## Equus caballus FABP5, Fatty acid-binding protein 5

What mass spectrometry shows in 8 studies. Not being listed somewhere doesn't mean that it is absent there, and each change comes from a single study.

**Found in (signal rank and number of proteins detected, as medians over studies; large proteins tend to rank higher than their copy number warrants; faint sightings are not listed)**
- left atrium [rank 260 of 3100 (3 studies, 240 to 480)]
- right ventricle [rank 330 of 4600 (1 study)]
- left ventricle [rank 350 of 3600 (2 studies, 300 to 390)]
- right atrium [rank 400 of 3900 (2 studies, 390 to 410)]
- yolk sac fluid [rank 200 of 660 (1 study)]
- superficial digital flexor tendon [rank 830 of 4600 (1 study)]
- deep digital flexor tendon [rank 950 of 3900 (1 study)]
- common digital extensor tendon [rank 980 of 3800 (1 study)]
- endometrium [rank 830 of 2000 (1 study)]
- articular cartilage [rank 1800 of 3000 (1 study)]
- myofibroblasts [rank 2100 of 3200 (1 study)]